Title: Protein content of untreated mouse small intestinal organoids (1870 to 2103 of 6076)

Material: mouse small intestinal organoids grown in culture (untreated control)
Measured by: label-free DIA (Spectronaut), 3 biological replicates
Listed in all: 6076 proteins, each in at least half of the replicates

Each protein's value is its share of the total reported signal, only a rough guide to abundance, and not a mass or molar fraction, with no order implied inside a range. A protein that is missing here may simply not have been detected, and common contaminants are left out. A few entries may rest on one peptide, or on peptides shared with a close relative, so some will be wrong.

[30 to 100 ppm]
gene_name,protein_name
Aatf,Protein AATF
Abat,"4-aminobutyrate aminotransferase, mitochondrial"
Abcb1a,ATP-dependent translocase ABCB1
Abcb8,Mitochondrial potassium channel ATP-binding subunit
Abcf2,ATP-binding cassette sub-family F member 2
Acadsb,"Short/branched chain specific acyl-CoA dehydrogenase, mitochondrial"
Ace2,Angiotensin-converting enzyme 2
Adgrg7,Adhesion G-protein coupled receptor G7
Afdn,Afadin
Agpat2,1-acyl-sn-glycerol-3-phosphate acyltransferase beta
Akt1s1,Proline-rich AKT1 substrate 1
Aldh6a1,"Methylmalonate-semialdehyde/malonate-semialdehyde dehydrogenase [acylating], mitochondrial"
Aldoc,Fructose-bisphosphate aldolase C
Aoc1,Diamine oxidase [copper-containing]
Apeh,Acylamino-acid-releasing enzyme
Apool,MICOS complex subunit Mic27
Arl8b,ADP-ribosylation factor-like protein 8B
As3mt,Arsenite methyltransferase
Atp13a1,Endoplasmic reticulum transmembrane helix translocase
Atp2b1,Plasma membrane calcium-transporting ATPase 1
Atp6ap1,V-type proton ATPase subunit S1
Atp6v0c,V-type proton ATPase 16 kDa proteolipid subunit c
Atp6v1f,V-type proton ATPase subunit F
Atxn7l3b,Ataxin-7-like protein 3B
Bcl2l14,Apoptosis facilitator Bcl-2-like protein 14
Capns1,Calpain small subunit 1
Carhsp1,Calcium-regulated heat stable protein 1
Ccs,Copper chaperone for superoxide dismutase
Cd82,CD82 antigen
Cers2,Ceramide synthase 2
Chtop,Chromatin target of PRMT1 protein
Ckap5,Cytoskeleton-associated protein 5
Clca2,Calcium-activated chloride channel regulator 2
Clic5,Chloride intracellular channel protein 5
Clpp,"ATP-dependent Clp protease proteolytic subunit, mitochondrial"
Clpx,"ATP-dependent clpX-like chaperone, mitochondrial"
Cmbl,Carboxymethylenebutenolidase homolog
Cnnm4,Metal transporter CNNM4
Cops4,COP9 signalosome complex subunit 4
Cops6,COP9 signalosome complex subunit 6
Cpq,Carboxypeptidase Q
Cpsf7,Cleavage and polyadenylation specificity factor subunit 7
Creb1,Cyclic AMP-responsive element-binding protein 1
Csnk2b,Casein kinase II subunit beta
Ctbp1,C-terminal-binding protein 1
Cul1,Cullin-1
Dars2,"Aspartate--tRNA ligase, mitochondrial"
Dcakd,Dephospho-CoA kinase domain-containing protein
Defa23,Alpha-defensin 23
Dnajc2,DnaJ homolog subfamily C member 2
Dr1,Protein Dr1
Dsg2,Desmoglein-2
Eef1e1,Eukaryotic translation elongation factor 1 epsilon-1
Eif4e,Eukaryotic translation initiation factor 4E
Eif4enif1,Eukaryotic translation initiation factor 4E transporter
Elovl5,Very long chain fatty acid elongase 5
Emc7,Endoplasmic reticulum membrane protein complex subunit 7
Enoph1,Enolase-phosphatase E1
Entpd5,Ectonucleoside triphosphate diphosphohydrolase 5
Erg28,Ergosterol biosynthetic protein 28 homolog
Fkbp8,Peptidyl-prolyl cis-trans isomerase FKBP8
Flrt3,Leucine-rich repeat transmembrane protein FLRT3
Ftsj3,pre-rRNA 2'-O-ribose RNA methyltransferase FTSJ3
Fundc2,FUN14 domain-containing protein 2
Gadd45gip1,Large ribosomal subunit protein mL64
Gapvd1,GTPase-activating protein and VPS9 domain-containing protein 1
Gcg,Pro-glucagon
Gcsh,"Glycine cleavage system H protein, mitochondrial"
Ghitm,Growth hormone-inducible transmembrane protein
Gna13,Guanine nucleotide-binding protein subunit alpha-13
Gnl3,Guanine nucleotide-binding protein-like 3
Gphn,Gephyrin
Gpt,Alanine aminotransferase 1
Gstk1,Glutathione S-transferase kappa 1
Gstt1,Glutathione S-transferase theta-1
Gstz1,Maleylacetoacetate isomerase
Hells,Lymphocyte-specific helicase
Hexa,Beta-hexosaminidase subunit alpha
Hs1bp3,HCLS1-binding protein 3
Hsbp1,Heat shock factor-binding protein 1
Hsd17b8,(3R)-3-hydroxyacyl-CoA dehydrogenase
Hspa14,Heat shock 70 kDa protein 14
Htra2,"Serine protease HTRA2, mitochondrial"
Hypk,Huntingtin-interacting protein K
Ifngr1,Interferon gamma receptor 1
Igbp1,Immunoglobulin-binding protein 1
Ik,Protein Red
Ints3,Integrator complex subunit 3
Isca2,"Iron-sulfur cluster assembly 2 homolog, mitochondrial"
Itga3,Integrin alpha-3
Jagn1,Protein jagunal homolog 1
Kif2a,Kinesin-like protein KIF2A
Lactb2,Endoribonuclease LACTB2
Lama2,Laminin subunit alpha-2
Lclat1,Lysocardiolipin acyltransferase 1
Limk2,LIM domain kinase 2
Llgl2,LLGL scribble cell polarity complex component 2
Lpp,Lipoma-preferred partner homolog
Lzic,Protein LZIC
Magoh,Protein mago nashi homolog
Mars2,"Methionine--tRNA ligase, mitochondrial"
Mettl3,N(6)-adenosine-methyltransferase catalytic subunit METTL3
Mfsd10,Major facilitator superfamily domain-containing protein 10
Micos13,MICOS complex subunit MIC13
Mix23,Protein MIX23
Mob1b/Mob1a,MOB kinase activator 1B
Mpdu1,Mannose-P-dolichol utilization defect 1 protein
Mptx1,Mucosal pentraxin
Mri1,Methylthioribose-1-phosphate isomerase
Mrpl19,Large ribosomal subunit protein bL19m
Mrpl28,Large ribosomal subunit protein bL28m
Mrpl50,Large ribosomal subunit protein mL50
Mrpl55,Large ribosomal subunit protein mL55
Mrps25,Small ribosomal subunit protein mS25
Mrps28,Small ribosomal subunit protein bS1m
Mrps33,Small ribosomal subunit protein mS33
Mrps7,Small ribosomal subunit protein uS7m
Mtnd5,NADH-ubiquinone oxidoreductase chain 5
Myh11,Myosin-11
Naa40,N-alpha-acetyltransferase 40
Naprt,Nicotinate phosphoribosyltransferase
Naxd,ATP-dependent (S)-NAD(P)H-hydrate dehydratase
Ncbp1,Nuclear cap-binding protein subunit 1
Ndufaf2,NADH dehydrogenase [ubiquinone] 1 alpha subcomplex assembly factor 2
Ndufv3,"NADH dehydrogenase [ubiquinone] flavoprotein 3, mitochondrial"
Nif3l1,NIF3-like protein 1
Nit1,Deaminated glutathione amidase
Nlrp6,"NACHT, LRR and PYD domains-containing protein 6"
Nop10,H/ACA ribonucleoprotein complex subunit 3
Nop2,28S rRNA (cytosine-C(5))-methyltransferase
Npc1,NPC intracellular cholesterol transporter 1
Nup160,Nuclear pore complex protein Nup160
Nup214,Nuclear pore complex protein Nup214
Nup43,Nucleoporin Nup43
Nxf1,Nuclear RNA export factor 1
Ostf1,Osteoclast-stimulating factor 1
Paf1,RNA polymerase II-associated factor 1 homolog
Pdcd11,Protein RRP5 homolog
Pds5a,Sister chromatid cohesion protein PDS5 homolog A
Pdzd11,PDZ domain-containing protein 11
Pfdn5,Prefoldin subunit 5
Phf5a,PHD finger-like domain-containing protein 5A
Plaa,Phospholipase A-2-activating protein
Plcg2,"1-phosphatidylinositol 4,5-bisphosphate phosphodiesterase gamma-2"
Pld1,Phospholipase D1
Plekhf2,Pleckstrin homology domain-containing family F member 2
Plscr1,Phospholipid scramblase 1
Pofut1,GDP-fucose protein O-fucosyltransferase 1
Pola1,DNA polymerase alpha catalytic subunit
Polr2c,DNA-directed RNA polymerase II subunit RPB3
Polr2l,"DNA-directed RNA polymerases I, II, and III subunit RPABC5"
Pon2,Serum paraoxonase/arylesterase 2
Pon3,Serum paraoxonase/lactonase 3
Ppcs,Phosphopantothenate--cysteine ligase
Ppie,Peptidyl-prolyl cis-trans isomerase E
Ppp1cb,Serine/threonine-protein phosphatase PP1-beta catalytic subunit
Ppp5c,Serine/threonine-protein phosphatase 5
Ppt2,Lysosomal thioesterase PPT2
Prkar2a,cAMP-dependent protein kinase type II-alpha regulatory subunit
Prp4k,Serine/threonine-protein kinase PRP4 homolog
Prpf4,U4/U6 small nuclear ribonucleoprotein Prp4
Prpsap2,Phosphoribosyl pyrophosphate synthase-associated protein 2
Psmg1,Proteasome assembly chaperone 1
Pspc1,Paraspeckle component 1
Purb,Transcriptional regulator protein Pur-beta
Rab5a,Ras-related protein Rab-5A
Rab9a,Ras-related protein Rab-9A
Rbm10,RNA-binding protein 10
Rbm25,RNA-binding protein 25
Rbm8a,RNA-binding protein 8A
Reg3b,Regenerating islet-derived protein 3-beta
Rfc3,Replication factor C subunit 3
Rfk,Riboflavin kinase
Rhog,Rho-related GTP-binding protein RhoG
Rhot1,Mitochondrial Rho GTPase 1
Rnmt,mRNA cap guanine-N(7) methyltransferase
Rprd1b,Regulation of nuclear pre-mRNA domain-containing protein 1B
Rps6ka1,Ribosomal protein S6 kinase alpha-1
Rps6ka3,Ribosomal protein S6 kinase alpha-3
Scamp4,Secretory carrier-associated membrane protein 4
Scrib,Protein scribble homolog
Sec14l2,SEC14-like protein 2
Sec24a,Protein transport protein Sec24A
Selenof,Selenoprotein F
Selenot,Thioredoxin reductase-like selenoprotein T
Sf3b4,Splicing factor 3B subunit 4
Shq1,Protein SHQ1 homolog
Shtn1,Shootin-1
Skic8,Superkiller complex protein 8
Slc16a1,Monocarboxylate transporter 1
Slc1a4,Neutral amino acid transporter A
Slc2a1,"Solute carrier family 2, facilitated glucose transporter member 1"
Slc44a4,Choline transporter-like protein 4
Slc7a8,Large neutral amino acids transporter small subunit 2
Smarca4,SWI/SNF-related matrix-associated actin-dependent regulator of chromatin subfamily A member 4
Smarce1,SWI/SNF-related matrix-associated actin-dependent regulator of chromatin subfamily E member 1
Smc4,Structural maintenance of chromosomes protein 4
Smchd1,Structural maintenance of chromosomes flexible hinge domain-containing protein 1
Smpd4,Sphingomyelin phosphodiesterase 4
Sorbs2,Sorbin and SH3 domain-containing protein 2
Sphk2,Sphingosine kinase 2
Stim1,Stromal interaction molecule 1
Sympk,Symplekin
Tbl3,Transducin beta-like protein 3
Thumpd1,THUMP domain-containing protein 1
Tiprl,TIP41-like protein
Tjp1,Tight junction protein 1
Tm7sf2,Delta(14)-sterol reductase TM7SF2
Tomm20,Mitochondrial import receptor subunit TOM20 homolog
Treh,Trehalase
Trim25,E3 ubiquitin/ISG15 ligase TRIM25
Trnt1,"CCA tRNA nucleotidyltransferase 1, mitochondrial"
Ttc38,Tetratricopeptide repeat protein 38
Ttll12,Tubulin--tyrosine ligase-like protein 12
Ubl5,Ubiquitin-like protein 5
Ubr4,E3 ubiquitin-protein ligase UBR4
Ubtf,Nucleolar transcription factor 1
Uqcc1,Ubiquinol-cytochrome c reductase complex assembly factor 1
Ush1c,Harmonin
Usp10,Ubiquitin carboxyl-terminal hydrolase 10
Usp4,Ubiquitin carboxyl-terminal hydrolase 4
Utp15,U3 small nucleolar RNA-associated protein 15 homolog
Utp20,Small subunit processome component 20 homolog
Vasp,Vasodilator-stimulated phosphoprotein
Vrk3,Serine/threonine-protein kinase VRK3
Wasf2,Actin-binding protein WASF2
Wdr18,WD repeat-containing protein 18
Wdr3,WD repeat-containing protein 3
Wdr5,WD repeat-containing protein 5
Wdr82,WD repeat-containing protein 82
Zbtb4,Zinc finger and BTB domain-containing protein 4
Zmpste24,CAAX prenyl protease 1 homolog
Znf207,BUB3-interacting and GLEBS motif-containing protein ZNF207
Znrd2,Protein ZNRD2